== rplQ, 50S ribosomal protein L17, Rhizobium favelukesii ==

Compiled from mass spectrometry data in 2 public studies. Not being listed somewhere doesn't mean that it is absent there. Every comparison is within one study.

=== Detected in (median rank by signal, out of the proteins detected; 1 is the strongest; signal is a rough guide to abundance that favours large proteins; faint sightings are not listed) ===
cultured cells [rank 140 of 3300 (1 study)]

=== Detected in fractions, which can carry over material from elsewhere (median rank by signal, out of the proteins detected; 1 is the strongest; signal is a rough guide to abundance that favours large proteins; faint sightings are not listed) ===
cultured cells, membranes [rank 82 of 2800 (1 study)]
cultured cells, cytosol [rank 180 of 1800 (1 study)]